**Pseudomonas putida dcd, dCTP deaminase**

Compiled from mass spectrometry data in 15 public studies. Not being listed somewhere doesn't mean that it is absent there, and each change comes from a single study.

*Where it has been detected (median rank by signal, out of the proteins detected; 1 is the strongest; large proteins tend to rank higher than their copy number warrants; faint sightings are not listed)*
  cultured cells | rank 680 of 2000 (15 studies, middle half 570 to 750)

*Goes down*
  48 h vs 8 h in deepwell plates — Pseudomonas putida KT2440 engineered strain 2595 — 3.3× (n=3)
  30 mM NaF vs no NaF in PP_3125 deletion — Pseudomonas putida KT2440 cells in early exponential growth — 1.7× (n=3)
  50 uM PQQ vs DMSO, start-phase culture — Pseudomonas putida KT2440 cells — 1.8× (n=4)